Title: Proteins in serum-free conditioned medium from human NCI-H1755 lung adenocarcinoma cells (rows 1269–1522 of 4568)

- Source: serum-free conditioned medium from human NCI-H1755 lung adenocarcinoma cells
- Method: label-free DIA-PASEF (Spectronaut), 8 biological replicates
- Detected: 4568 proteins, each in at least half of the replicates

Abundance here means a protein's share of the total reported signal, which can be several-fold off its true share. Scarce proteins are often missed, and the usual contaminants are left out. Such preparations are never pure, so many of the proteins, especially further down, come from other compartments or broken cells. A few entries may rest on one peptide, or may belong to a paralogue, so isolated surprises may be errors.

Gene,Abundance (ppm),Found in,Known location
P3H1,97,8/8,endoplasmic reticulum and secreted
BANF1,97,8/8,nucleus and chromosome
SNRNP200,96,8/8,nucleus
PSMD8,96,8/8,
MBTPS1,96,8/8,endoplasmic reticulum and Golgi
NUP93,96,8/8,nucleus and nuclear pore complex
RRM2,96,8/8,cytoplasm and nucleus
PIKFYVE,96,7/8,endosome membrane and early endosome membrane
VAPB,96,8/8,endoplasmic reticulum
RPL27,96,8/8,cytoplasm and cytosol
TMOD3,95,8/8,cytoplasm and cytoskeleton
SDC4,95,8/8,membrane and secreted
TCOF1,95,8/8,nucleus and nucleolus
EXOSC3,95,8/8,cytoplasm and nucleus
PDCD10,95,8/8,cytoplasm and Golgi
ACAT2,95,8/8,cytoplasm and cytosol
NUDT4B,95,8/8,cytoplasm
PLPBP,95,8/8,
SLC1A5,95,8/8,cell membrane and melanosome
EML2,95,8/8,cytoplasm and cytoskeleton
ENOPH1,95,8/8,cytoplasm and nucleus
UBQLN1,94,8/8,cytoplasm and nucleus
RPS27L,94,8/8,
SNRPA,94,8/8,nucleus
DPP9,94,8/8,cytoplasm and cytosol
PSMC2,94,8/8,cytoplasm
UBE2E3,94,8/8,nucleus and cytoplasm
PTPRJ,94,8/8,cell membrane and cell projection
ADI1,94,8/8,cytoplasm and nucleus
CARS2,94,8/8,mitochondrion
RPL19,94,8/8,cytoplasm
EML4,93,8/8,cytoplasm and cytoskeleton
ECHDC3,93,8/8,mitochondrion
YKT6,93,8/8,cytoplasm and cytosol
BCAT2,93,8/8,mitochondrion
GOLPH3,93,8/8,Golgi and mitochondrion
SF3A1,93,8/8,nucleus
RPS12,93,8/8,cytoplasm and nucleus
FSTL5,93,5/8,secreted
ITGA2,93,8/8,membrane
LPP,93,8/8,nucleus and cytoplasm
AP2A2,92,8/8,cell membrane and membrane
RTRAF,92,8/8,nucleus and cytoplasm
PUDP,92,8/8,
GALNT4,92,8/8,Golgi
EHD1,92,8/8,recycling endosome membrane and early endosome membrane
IGF2R,92,8/8,Golgi and endosome membrane
CSF1,92,8/8,cell membrane and secreted
TWSG1,92,8/8,secreted
ARHGAP1,92,8/8,cytoplasm
ERAP2,91,8/8,endoplasmic reticulum
RPL10,91,8/8,cytoplasm
AGA,91,8/8,lysosome
PRMT5,91,8/8,cytoplasm and nucleus
UCHL3,91,8/8,cytoplasm
HNRNPUL1,91,8/8,nucleus
PFAS,91,8/8,cytoplasm
MAPRE3,91,8/8,cytoplasm and cytoskeleton
KPNA2,90,8/8,cytoplasm and nucleus
LACTB2,90,8/8,mitochondrion
RAP2B,90,8/8,recycling endosome membrane
PYGL,90,8/8,cytoplasm and cytosol
VEGFC,90,8/8,secreted
EXOSC2,90,8/8,cytoplasm and nucleus
UBA6,90,8/8,
SMARCC2,90,8/8,nucleus
FN3KRP,90,8/8,
TSHR,89,4/8,cell membrane and basolateral cell membrane
ARFIP1,89,8/8,Golgi
PRKAR2A,89,8/8,cytoplasm and cell membrane
DCTD,89,8/8,
DERA,89,8/8,cytoplasm and cytoplasmic granule
F10,89,7/8,secreted
FAT2,89,4/8,cell membrane and cell junction
DLST,88,8/8,mitochondrion and nucleus
DNM1L,88,8/8,cytoplasm and cytosol
PPM1G,88,8/8,cytoplasm and membrane
ERO1A,88,8/8,endoplasmic reticulum and Golgi
EFNB2,88,8/8,cell membrane and cell junction
ARHGEF1,88,8/8,cytoplasm and membrane
TFRC,88,8/8,cell membrane and melanosome
PSMG2,88,8/8,nucleus
NIT1,88,8/8,mitochondrion and cytoplasm
NOMO3/NOMO1/NOMO2,88,8/8,endoplasmic reticulum
DYNLL1,88,8/8,cytoplasm and cytoskeleton
SELENBP1,87,8/8,nucleus and cytoplasm
SF3B4,87,8/8,nucleus
PALLD,87,8/8,cytoplasm and cytoskeleton
PSMD7,87,8/8,
EPHX1,87,8/8,microsome membrane and endoplasmic reticulum
CCDC12,87,8/8,
NECAP2,87,8/8,cytoplasmic vesicle and clathrin-coated vesicle membrane
OAT,86,8/8,mitochondrion
RSU1,86,8/8,
SRSF10,86,8/8,nucleus and cytoplasm
DDX6,86,8/8,cytoplasm and p-body
FXR2,86,8/8,cytoplasm and cytoplasmic ribonucleoprotein granule
PTPN11,86,8/8,cytoplasm and nucleus
LFNG,86,8/8,Golgi
CUL2,86,8/8,nucleus
TAX1BP3,86,8/8,cytoplasm and nucleus
CIRBP,86,8/8,nucleus and nucleoplasm
BPHL,85,8/8,mitochondrion
IMPA2,85,8/8,cytoplasm
PPP2R2A,85,8/8,
PRPS1,85,8/8,
WDR5,85,8/8,nucleus
NAGA,85,8/8,lysosome
LZTFL1,85,8/8,cytoplasm
CPOX,85,8/8,mitochondrion
PPP1CA,85,8/8,cytoplasm and nucleus
FHL2,85,8/8,cytoplasm and nucleus
NEU1,85,8/8,lysosome and cell membrane
DHX16,85,8/8,nucleus and nucleoplasm
EXT2,85,8/8,Golgi and endoplasmic reticulum
MIEN1,85,7/8,cytoplasm and cytosol
XPOT,85,8/8,nucleus and cytoplasm
HSD17B4,84,8/8,peroxisome
PLAA,84,8/8,nucleus and cytoplasm
PNP,84,8/8,cytoplasm
PFDN6,84,8/8,
RPL36,84,8/8,cytoplasm and cytosol
TNKS1BP1,84,8/8,nucleus and cytoplasm
OGA,84,8/8,nucleus and cytoplasm
ARL3,84,8/8,Golgi and cytoplasm
SF3B1,84,8/8,nucleus
FARSA,84,8/8,cytoplasm
PIK3C3,84,8/8,midbody and late endosome
COPA,84,8/8,cytoplasm and Golgi
ZNRD2,84,8/8,cytoplasm
COL4A6,84,8/8,secreted and extracellular space
RAB1B,83,8/8,cytoplasm and membrane
RBX1,83,8/8,cytoplasm and nucleus
HYPK,83,8/8,nucleus and cytoplasm
PRRC2C,83,8/8,cytoplasm and stress granule
CHST14,83,8/8,Golgi
HDGFL3,83,8/8,nucleus
VPS45,83,8/8,Golgi and endosome membrane
CRYBG1,83,8/8,
IL18,83,8/8,cytoplasm and cytosol
RABGGTB,82,7/8,
CCS,82,8/8,cytoplasm
COPS4,82,8/8,cytoplasm and nucleus
COPS8,82,8/8,cytoplasm and nucleus
CA13,82,8/8,
PLXNB2,82,8/8,cell membrane
SNRPC,82,8/8,nucleus
PHF3,82,8/8,
ITM2B,82,8/8,Golgi and cell membrane
MOCS2,82,8/8,cytoplasm and cytosol
PPIL3,82,8/8,
APIP,82,8/8,cytoplasm
ARL8A/ARL8B,81,7/8,late endosome membrane and lysosome
CIAO1,81,8/8,cytoplasm
FBLN2,81,8/8,secreted and extracellular space
DENR,81,8/8,cytoplasm
RPL15,81,8/8,cytoplasm
RANBP3,81,8/8,cytoplasm and nucleus
STAM,81,8/8,cytoplasm and early endosome membrane
PPIE,81,8/8,nucleus
USP7,81,8/8,nucleus and cytoplasm
CPSF7,81,8/8,nucleus and cytoplasm
PSMD5,81,8/8,
MCM4,81,8/8,nucleus and chromosome
NPLOC4,81,8/8,cytoplasm and cytosol
C1QTNF1,81,8/8,secreted
UBE2R2,80,8/8,
SUMF2,80,8/8,endoplasmic reticulum
C11orf68,80,8/8,
BIN1,80,8/8,nucleus and cytoplasm
RALB,80,8/8,cell membrane and midbody
PSMD10,80,8/8,cytoplasm and nucleus
RRAS,80,8/8,cell membrane
LIMA1,80,8/8,cytoplasm and cell junction
MFAP1,80,8/8,nucleus
DECR1,79,8/8,mitochondrion
NT5C2,79,8/8,cytoplasm and cytosol
CD46,79,6/8,cytoplasmic vesicle and secretory vesicle
PRMT3,79,8/8,cytoplasm and cytosol
TARDBP,79,8/8,nucleus and cytoplasm
MDP1,79,7/8,
PALM2AKAP2,79,8/8,apical cell membrane
LRRFIP1,79,8/8,nucleus and cytoplasm
EIF4G3,79,8/8,
HEBP1,79,8/8,cytoplasm
ATP6AP2,79,8/8,endoplasmic reticulum and lysosome
GALE,78,8/8,
TXNRD2,78,8/8,mitochondrion
SAFB,78,8/8,nucleus
CLINT1,78,8/8,cytoplasm and perinuclear region
PTPN1,78,8/8,endoplasmic reticulum
PTPRK,78,8/8,cell junction and adherens junction
RPA2,78,8/8,nucleus and pml body
ARSA,78,8/8,endoplasmic reticulum and lysosome
DNAJC1,78,8/8,endoplasmic reticulum and nucleus
MAVS,78,8/8,mitochondrion and peroxisome
PHGDH,78,8/8,
VASP,78,8/8,cytoplasm and cytoskeleton
TPR,78,8/8,nucleus and nuclear pore complex
COPS2,77,8/8,cytoplasm and nucleus
TOM1,77,8/8,cytoplasm and endosome membrane
CFAP20,77,7/8,nucleus and cytoplasm
NNMT,77,8/8,cytoplasm
CLPP,77,8/8,mitochondrion
GNAI3,77,8/8,cytoplasm and cell membrane
RABEPK,77,8/8,cytoplasm and endosome membrane
SMNDC1,77,8/8,nucleus and cajal body
CARM1,77,8/8,nucleus and cytoplasm
DKC1,77,8/8,nucleus and nucleolus
KIF5B,77,8/8,cytoplasm and cytoskeleton
EFTUD2,77,8/8,nucleus
MSLN,77,7/8,cell membrane and Golgi
RPAP3,77,8/8,
ADPRS,77,8/8,nucleus and cytoplasm
DDX42,77,8/8,cytoplasm and nucleus
BCLAF1,77,8/8,cytoplasm and nucleus
RANBP2,77,8/8,nucleus and nuclear pore complex
EIPR1,77,8/8,Golgi
POLE3,77,8/8,nucleus
SNX27,76,8/8,early endosome membrane and cytoplasm
EHD2,76,8/8,cell membrane and membrane
SPAG9,76,8/8,cytoplasm and perinuclear region
SMAD4,76,8/8,cytoplasm and nucleus
FUBP3,76,8/8,nucleus
SPESP1,76,8/8,cytoplasmic vesicle and secretory vesicle
IPO9,76,8/8,cytoplasm and nucleus
IGF2BP1,76,8/8,nucleus and cytoplasm
SRRT,76,8/8,nucleus and nucleoplasm
LSM2,75,8/8,nucleus
TCERG1,75,8/8,nucleus
PDGFD,75,8/8,secreted
FARSB,75,8/8,cytoplasm
MUC5B,75,6/8,secreted
SEZ6L2,75,8/8,cell membrane and endoplasmic reticulum
CDK2,75,8/8,cytoplasm and cytoskeleton
AIP,75,8/8,cytoplasm
RSL1D1,75,8/8,nucleus and nucleolus
ENSA,75,8/8,cytoplasm
STAMBP,75,8/8,nucleus and membrane
ATP2B1,75,8/8,cell membrane and basolateral cell membrane
GMPPB,74,8/8,cytoplasm
OSGEP,74,8/8,cytoplasm and nucleus
RABL6,74,8/8,cytoplasm and nucleus
PNPO,74,8/8,
MIX23,74,8/8,
CCDC80,74,8/8,secreted and extracellular space
AAMP,74,8/8,cell membrane and cytoplasm
DUSP3,74,8/8,nucleus and cytoplasm
DSP,74,8/8,cell junction and desmosome
ESYT1,74,8/8,endoplasmic reticulum and cell membrane
ARL2,74,8/8,mitochondrion and cytoplasm
AP2M1,74,8/8,cell membrane and membrane
GAA,74,8/8,lysosome
EXOSC9,74,8/8,cytoplasm and nucleus